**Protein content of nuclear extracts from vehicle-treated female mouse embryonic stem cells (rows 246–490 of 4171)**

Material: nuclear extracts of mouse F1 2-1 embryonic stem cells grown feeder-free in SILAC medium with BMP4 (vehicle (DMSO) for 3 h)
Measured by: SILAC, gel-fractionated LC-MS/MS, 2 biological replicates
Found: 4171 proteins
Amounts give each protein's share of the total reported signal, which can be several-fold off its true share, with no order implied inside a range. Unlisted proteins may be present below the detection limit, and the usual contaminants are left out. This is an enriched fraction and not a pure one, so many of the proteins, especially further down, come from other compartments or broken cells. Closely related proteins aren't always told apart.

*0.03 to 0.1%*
Abce1 | known location: cytoplasm and mitochondrion
Abcf1 | known location: cytoplasm and nucleus
Acin1 | known location: nucleus and nucleoplasm
Aco2 | known location: mitochondrion
Actbl2 | known location: cytoplasm and cytoskeleton
Actl6a | known location: nucleus
Actn1 | known location: cytoplasm and cytoskeleton
Actr2 | known location: cytoplasm and cytoskeleton
Actr3 | known location: cytoplasm and cytoskeleton
Ahnak
Ak2 | known location: mitochondrion
Akr1b1 | known location: cytoplasm
Aldh2 | known location: mitochondrion
Alyref/Alyref2 | known location: nucleus and cytoplasm
Anp32a | known location: nucleus and cytoplasm
Anp32b | known location: nucleus
Apex1 | known location: nucleus and nucleolus
Aprt | known location: cytoplasm
Arhgdia | known location: cytoplasm
Arpc2 | known location: cytoplasm and cytoskeleton
Asns
Ass1 | known location: cytoplasm and cytosol
Atp5f1a | known location: mitochondrion and cell membrane
Bcas2 | known location: nucleus and nucleolus
Birc6 | known location: Golgi and endosome
Bzw1
C1qbp | known location: mitochondrion and nucleus
Cacybp | known location: nucleus and cytoplasm
Capzb | known location: cytoplasm and cytoskeleton
Cars1 | known location: cytoplasm
Cdk1 | known location: nucleus and cytoplasm
Ckap5 | known location: cytoplasm and cytoskeleton
Cnn3
Cnot1 | known location: cytoplasm and p-body
Cpsf6 | known location: nucleus and nucleoplasm
Cs | known location: mitochondrion
Csnk2a1 | known location: nucleus
Ctnnbl1 | known location: nucleus
Cul4b | known location: cytoplasm and nucleus
Cycs | known location: mitochondrion
Dars1 | known location: cytoplasm
Ddx17 | known location: nucleus and nucleolus
Dhx15 | known location: nucleus and nucleolus
Dkc1 | known location: nucleus and nucleolus
Dnajc8 | known location: nucleus
Dppa5a | known location: cytoplasm
Dstn
Dut | known location: nucleus
Echdc2 | known location: mitochondrion
Eif1 | known location: cytoplasm
Eif2s2 | known location: cytoplasm and cytosol
Eif3c | known location: cytoplasm
Eif3d | known location: cytoplasm
Eif3l | known location: cytoplasm
Eif3m | known location: cytoplasm
Eif4h | known location: cytoplasm and perinuclear region
Eif5b | known location: cytoplasm
Elavl1 | known location: cytoplasm and nucleus
Esrrb | known location: nucleus and cytoplasm
Etfa | known location: mitochondrion
Ezr | known location: apical cell membrane and cell projection
Farsa | known location: cytoplasm
Fbl | known location: nucleus and nucleolus
Fkbp3 | known location: nucleus
Fscn1 | known location: cytoplasm and cytosol
Fubp1 | known location: nucleus
Fubp3
Fxr1 | known location: cytoplasm and cytoplasmic ribonucleoprotein granule
Gars1 | known location: cytoplasm and mitochondrion
Glrx3 | known location: cytoplasm and cytosol
Glud1 | known location: mitochondrion and endoplasmic reticulum
Gmps | known location: cytoplasm and cytosol
Got1 | known location: cytoplasm
Got2 | known location: mitochondrion and cell membrane
Gpi | known location: cytoplasm and secreted
Gsta4 | known location: cytoplasm
Gstp1 | known location: cytoplasm and mitochondrion
H1-5 | known location: nucleus and chromosome
H2az2/H2az1 | known location: nucleus and chromosome
Hadh | known location: mitochondrion and nucleus
Hcfc1 | known location: nucleus and cytoplasm
Hdac1 | known location: nucleus
Hdlbp | known location: cytoplasm and nucleus
Hk2 | known location: mitochondrion and cytoplasm
Hmgb1 | known location: nucleus and cytoplasm
Hnrnpc | known location: nucleus
Hnrnpdl | known location: nucleus and cytoplasm
Hnrnph1 | known location: nucleus and nucleoplasm
Hsd17b10 | known location: mitochondrion
Hspe1 | known location: mitochondrion
Idh2 | known location: mitochondrion
Idh3a | known location: mitochondrion
Impdh2 | known location: cytoplasm and nucleus
Ipo7 | known location: cytoplasm and nucleus
Iqgap1 | known location: cell membrane and nucleus
Kars1 | known location: cytoplasm and cytosol
Kdm1a | known location: nucleus and chromosome
Khsrp | known location: nucleus and cytoplasm
L1td1
Lap3 | known location: cytoplasm
Lig1
Lrpprc | known location: mitochondrion and nucleus
Luc7l3 | known location: nucleus
Map4 | known location: cytoplasm and cytoskeleton
Mars1 | known location: cytoplasm and cytosol
Mdc1 | known location: nucleus and chromosome
Mki67 | known location: chromosome and nucleus
Msn | known location: cell membrane and cytoplasm
Mtrex | known location: nucleus and nucleoplasm
Myh10 | known location: cell projection and lamellipodium
Naca | known location: cytoplasm and nucleus
Nars1 | known location: cytoplasm
Ncapd2
Nedd4 | known location: cytoplasm and nucleus
Nip7 | known location: nucleus and nucleolus
Nol6 | known location: nucleus and nucleolus
Nolc1 | known location: nucleus and nucleolus
Nop2 | known location: nucleus and nucleolus
Nop58 | known location: nucleus and nucleolus
Npepps | known location: cytoplasm and cytosol
Nup93 | known location: nucleus and nuclear pore complex
Pcbp2 | known location: nucleus and cytoplasm
Pdia4 | known location: endoplasmic reticulum and melanosome
Pds5a | known location: nucleus
Pelp1 | known location: nucleus and nucleolus
Pfkp | known location: cytoplasm
Pgd | known location: cytoplasm
Pgls | known location: cytoplasm
Plod2 | known location: rough endoplasmic reticulum membrane
Pnp | known location: cytoplasm
Polr1a | known location: nucleus and nucleolus
Polr2a | known location: nucleus and cytoplasm
Polr2h | known location: nucleus and nucleolus
Ppa1 | known location: cytoplasm
Ppib | known location: endoplasmic reticulum and melanosome
Prdx2 | known location: cytoplasm
Prdx4 | known location: cytoplasm and endoplasmic reticulum
Prpf19 | known location: nucleus and nucleoplasm
Prps1
Psat1
Psip1 | known location: nucleus
Psma1 | known location: cytoplasm and nucleus
Psma2 | known location: cytoplasm and nucleus
Psma4 | known location: cytoplasm and nucleus
Psma5 | known location: cytoplasm and nucleus
Psma6 | known location: cytoplasm and nucleus
Psma7 | known location: cytoplasm and nucleus
Psmb1 | known location: cytoplasm and nucleus
Psmb2 | known location: cytoplasm and nucleus
Psmb3 | known location: cytoplasm and nucleus
Psmb4 | known location: cytoplasm and nucleus
Psmb5 | known location: cytoplasm and nucleus
Psmc4 | known location: cytoplasm and nucleus
Psmd1
Psmd11
Psmd12
Psmd13
Psmd3
Psmd7
Ptges3 | known location: cytoplasm
Puf60 | known location: nucleus
Qars1 | known location: cytoplasm and cytosol
Ranbp1
Rbbp4 | known location: nucleus and chromosome
Rbm25 | known location: nucleus and cytoplasm
Rbm39 | known location: nucleus
Rbmxl2
Rcc1 | known location: nucleus and chromosome
Rhoa | known location: cell membrane and cytoplasm
Rpl11 | known location: nucleus and nucleolus
Rpl13 | known location: cytoplasm
Rpl13a | known location: cytoplasm
Rpl18a | known location: cytoplasm
Rpl21 | known location: cytoplasm and cytosol
Rpl23a | known location: cytoplasm and nucleus
Rpl24 | known location: cytoplasm
Rpl27a | known location: cytoplasm
Rpl28 | known location: cytoplasm
Rpl30 | known location: cytoplasm
Rpl38 | known location: cytoplasm
Rpl5 | known location: cytoplasm and nucleus
Rpl8 | known location: cytoplasm
Rps11 | known location: cytoplasm and nucleus
Rps14 | known location: cytoplasm and nucleus
Rps16 | known location: cytoplasm and nucleus
Rps18 | known location: cytoplasm
Rps19 | known location: cytoplasm and nucleus
Rps21 | known location: cytoplasm and cytosol
Rps23 | known location: cytoplasm and cytosol
Rps25 | known location: cytoplasm
Rps26 | known location: cytoplasm and cytosol
Rps6 | known location: cytoplasm and nucleus
Rsl1d1 | known location: nucleus and nucleolus
RTRAF | known location: nucleus and cytoplasm
Ruvbl1 | known location: nucleus and nucleoplasm
Ruvbl2 | known location: nucleus and nucleoplasm
Sae1 | known location: nucleus
Safb | known location: nucleus
Sall4 | known location: cytoplasm and nucleus
Sf3a1 | known location: nucleus
Shmt2 | known location: mitochondrion and cytoplasm
Sin3a | known location: nucleus and nucleolus
Skp1
Smarca5 | known location: nucleus and chromosome
Snrpa1 | known location: nucleus
Snrpd2 | known location: cytoplasm and cytosol
Snrpd3 | known location: cytoplasm and cytosol
Snrpe | known location: cytoplasm and cytosol
Sod1 | known location: cytoplasm and nucleus
Sod2 | known location: mitochondrion
Srm
Srrm2 | known location: nucleus
Srrt | known location: nucleus and nucleoplasm
Srsf1 | known location: cytoplasm and nucleus
Ssb | known location: nucleus
Ssrp1 | known location: nucleus and chromosome
Stip1 | known location: cytoplasm and nucleus
Sub1 | known location: nucleus
Supt5h | known location: nucleus
Supt6h | known location: nucleus
Tars1 | known location: cytoplasm
Tcea1 | known location: nucleus
Tcof1 | known location: nucleus and nucleolus
Tex10 | known location: nucleus and nucleolus
Thoc2 | known location: nucleus and cytoplasm
Tln1 | known location: cell projection and ruffle membrane
Tnpo1 | known location: cytoplasm and nucleus
Top1 | known location: nucleus and nucleolus
Top2b | known location: nucleus and nucleolus
Tpp2 | known location: cytoplasm and nucleus
Tpx2 | known location: nucleus and cytoplasm
Tuba1b | known location: cytoplasm and cytoskeleton
Tubb2b | known location: cytoplasm and cytoskeleton
U2af1 | known location: nucleus
Uba2 | known location: cytoplasm and nucleus
Ube2l3 | known location: nucleus and cytoplasm
Ube2n | known location: nucleus and cytoplasm
Ubtf | known location: nucleus and nucleolus
Uchl1 | known location: cytoplasm and endoplasmic reticulum
Umps
Usp48 | known location: cytoplasm and nucleus
Usp5 | known location: cytoplasm and stress granule
Utp20 | known location: nucleus and nucleolus
Virma | known location: nucleus and nucleoplasm
Ywhab | known location: cytoplasm and melanosome